Mus musculus Abl1, Tyrosine-protein kinase ABL1

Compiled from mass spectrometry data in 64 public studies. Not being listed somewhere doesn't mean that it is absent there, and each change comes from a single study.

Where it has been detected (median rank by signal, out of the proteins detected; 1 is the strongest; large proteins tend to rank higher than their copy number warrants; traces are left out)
pre-B cells — rank 220 of 3100 (1 study)
microglia — rank 1300 of 6000 (3 studies, 1200 to 5000)
brain endothelial cells — rank 1800 of 5500 (1 study)
cortical GFP-negative cells — rank 2000 of 4700 (1 study)
T-cell blasts — rank 1900 of 4100 (1 study)
lung adenocarcinoma cells — rank 2400 of 5500 (1 study)
cortical neurons — rank 3000 of 8600 (1 study)
mast cells — rank 2700 of 6600 (1 study)
cortical neurons (Mus musculus with West Nile virus) — rank 2600 of 4800 (1 study)
Th17 cells — rank 3100 of 6000 (1 study)
cerebral cortex — rank 3700 of 8600 (1 study)
embryo head — rank 3600 of 7400 (1 study)
tenocytes — rank 3400 of 6200 (1 study)
retina — rank 3700 of 7300 (1 study)
brain — rank 4100 of 7600 (5 studies, 1100 to 4900)
embryonic fibroblasts — rank 4300 of 8300 (2 studies, 4200 to 4400)
striatum — rank 4200 of 7800 (3 studies, 3200 to 5100)
anterior presomitic mesoderm — rank 4200 of 7500 (1 study)
somites — rank 4200 of 7500 (1 study)
thoracic aorta — rank 4500 of 7900 (1 study)
kidney glomerulus — rank 4800 of 8800 (1 study)
bone marrow-derived macrophages — rank 4500 of 7800 (1 study)
posterior presomitic mesoderm — rank 4400 of 7400 (1 study)
B cells — rank 4300 of 7100 (2 studies, 4100 to 4500)
glomeruli — rank 5200 of 9700 (1 study)
ML-1 cells — rank 4400 of 7000 (1 study)
liver — rank 5000 of 8500 (2 studies, 4400 to 5500)
lung — rank 5300 of 9400 (2 studies, 4600 to 6100)
CD4+ T cells — rank 4700 of 7100 (1 study)
blood progenitor cells — rank 5100 of 8300 (1 study)
spleen — rank 4900 of 7600 (2 studies, 3600 to 6200)
colon epithelial cells — rank 5000 of 7700 (1 study)
hippocampus — rank 4900 of 7500 (2 studies, 4300 to 5500)
intestinal epithelial cells — rank 4800 of 7300 (1 study)
spinal cord macrophages — rank 5200 of 8400 (1 study)
kidney — rank 5900 of 11000 (1 study)
thalamus — rank 5500 of 8800 (1 study)
fibroblasts — rank 5300 of 7900 (1 study)
primary neurons — rank 5700 of 9200 (1 study)
podocytes — rank 5200 of 7400 (1 study)

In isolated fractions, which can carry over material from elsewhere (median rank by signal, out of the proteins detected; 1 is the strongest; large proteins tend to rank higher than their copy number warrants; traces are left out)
T-cell blasts, T-cell immunological synaptosomes — rank 900 of 3300 (1 study)

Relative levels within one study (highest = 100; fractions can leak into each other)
fractions of neural stem cells: nucleus 100, whole 54, cytosol 33

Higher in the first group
Myc knockout vs control, in splenic follicular B cells from mice, sorted and activated in culture with anti-IgM and IL-4 for 24 h: 2x (n=3)
Dot1l knockout vs wild type, in mouse CD8 T cells activated and expanded in culture for 8 days: 1.8x (n=4)
C. rodentium-attached vs non-attached cells, CRM12 infection at 6 dpi, in EpCAM+ colonic epithelial cells sorted from distal colon of C57BL/6 mice: 1.4x (n=3)
IL-4 vs untreated, in cultured primary mouse mast cells: 1.6x (n=4)
IgE and IL-4 vs untreated, in cultured primary mouse mast cells: 1.7x (n=4)
valinomycin vs vehicle, in mouse NIH-3T3 fibroblasts: quantified only in Valinomycin (n=3)
early pachytene vs zygotene spermatocytes, in sorted male germ cells from mouse testis: 3.6x (n=3)

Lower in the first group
LPS and IL-4 (24 h) vs naive, in CD19+ B cells sorted from lymph nodes of adult C57BL/6 mice: 1.9x (n=3)
anti-CD40 (40 h) vs naive, in B cells purified from lymph nodes of adult C57BL/6 mice: 10x (n=3)
anti-IgM (40 h) vs naive, in B cells purified from lymph nodes of adult C57BL/6 mice: 21x (n=3)
anti-IgM + anti-CD40 (40 h) vs naive, in B cells purified from lymph nodes of adult C57BL/6 mice: 9x (n=3)
anti-IgM + anti-CD40 + IL-4 (40 h) vs naive, in B cells purified from lymph nodes of adult C57BL/6 mice: 6x (n=3)
anti-IgM + IL-4 (40 h) vs naive, in B cells purified from lymph nodes of adult C57BL/6 mice: 4.8x (n=3)
4 weeks vs 1 week of age, in brain of C57BL/6J mice: 1.7x (n=9)
CD3/CD28 activation for 48 h vs non-stimulated, empty vector, in primary CD4+ T cells from mice transduced with an empty vector: 1.6x (n=4)
CYLD-deficient vs wild-type, day 3 of reprogramming, in mouse embryonic fibroblasts and early iPSC colonies during reprogramming with Yamanaka factors: 2x (n=3)
CYLD-deficient vs wild-type, day 4 of reprogramming, in mouse embryonic fibroblasts and early iPSC colonies during reprogramming with Yamanaka factors: quantified only in WT day 4 (n=3)
day 3 vs day 0 of reprogramming, wild-type, in mouse embryonic fibroblasts and early iPSC colonies during reprogramming with Yamanaka factors: 2.1x (n=3)
day 3 vs day 0 of reprogramming, CYLD-deficient, in mouse embryonic fibroblasts and early iPSC colonies during reprogramming with Yamanaka factors: 2.2x (n=3)
48 h of epiblast-like cell induction vs untreated, in mouse embryonic stem cells (E14TG2a) differentiated towards epiblast-like cells: 1.5x (n=4)
osmotic stress (sucrose 450 mosm/L, 24 h) vs control medium, both Bpgm knockdown, in mouse embryonic fibroblast (MEF) cells: 3.1x (n=5)
cholesterol-free vs normal medium, both LPS + IL-4, in splenic B cells from adult C57BL/6J mice: 18x (n=4)

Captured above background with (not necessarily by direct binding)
BIN1 isoform 1-TurboID vs cytosolic TurboID proximity labeling, in streptavidin pull-downs of TurboID-biotinylated proteins from hippocampus-cortex of adult C57BL/6J mice expressing TurboID in neurons after 5 days of biotin in drinking water: 2.2x (n=9)

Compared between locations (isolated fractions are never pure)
GFP-positive interneurons vs GFP-negative cells, both sham, in Mus musculus: 3.3x lower (n=6)
kidney vs brain, in Mus musculus: 1.4x lower (n=2)
nucleus vs whole cell input, in mouse neural stem cells: 1.8x higher (n=4)
nucleus vs cytosol, in mouse neural stem cells: 3x higher (n=4)
TIS vs parental cell lysate, in Mus musculus T-cell blasts: 5.5x higher (n=3)
exosomes vs parental cell lysate, in Mus musculus T-cell blasts: 1.5x higher (n=3)

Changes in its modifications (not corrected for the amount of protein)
S569 phosphorylation (P00520): dexamethasone vs untreated, both unstimulated, in mouse 3T3-L1 adipocytes differentiated in culture: 3.7x lower (n=4)
S569 phosphorylation (P00520): high KCl (56 mM, 5 min) vs low KCl (5.6 mM, 5 min), in cultured hippocampal neurons from mouse embryos (DIV21): 1.5x lower (n=4)
S569 phosphorylation (P00520): day 3 vs day 1 after plating, Erk1 R84S, in mouse NIH3T3 cell clones stably expressing human Erk1: 2.9x lower (n=3)
S634 phosphorylation (P00520): high KCl (56 mM, 5 min) vs low KCl (5.6 mM, 5 min), in cultured hippocampal neurons from mouse embryos (DIV21): 2.6x higher (n=4)
S736 phosphorylation (UID8989): 0.1 Gy X-rays vs unirradiated, 0.5 h after irradiation, in mouse IB10 embryonic stem cells: 1.6x lower (n=6)
S803 phosphorylation (P00520): ruxolitinib and EPO vs EPO alone, wild-type JAK2, in mouse Ba/F3 pro-B cells expressing JAK2: 1.5x higher (n=4)
S807 phosphorylation (P00520): dexamethasone vs untreated, both unstimulated, in mouse 3T3-L1 adipocytes differentiated in culture: 13x lower (n=4)
S810 phosphorylation (P00520): dexamethasone vs untreated, both unstimulated, in mouse 3T3-L1 adipocytes differentiated in culture: 14x lower (n=4)
S878 phosphorylation (P00520): TrkC D240A;D242A knock-in vs wild type, in cortex of 4-6 week-old mice: 1.4x lower (n=4)
S878 phosphorylation (P00520): high KCl (56 mM, 5 min) vs low KCl (5.6 mM, 5 min), in cultured hippocampal neurons from mouse embryos (DIV21): 1.6x lower (n=4)
S878 phosphorylation (P00520): pilocarpine-induced status epilepticus vs mock treatment, both 4 h after, diazepam given to both, in hippocampus of adult male C57BL/6N mice: 1.3x lower (n=4)
S909 phosphorylation (P00520): MEK inhibitor vs DMSO, in mouse Ba/F3 pro-B cells expressing JAK2 V617F: quantified only in DMSO (n=4)
T812 phosphorylation (P00520): dexamethasone vs untreated, both unstimulated, in mouse 3T3-L1 adipocytes differentiated in culture: 10x lower (n=4)
Y185 phosphotyrosine (P00520): Fgfr2 lacking exon 18 vs full-length Fgfr2, in mouse NMuMG mammary epithelial cells stably expressing the indicated construct: 1.8x lower (n=3)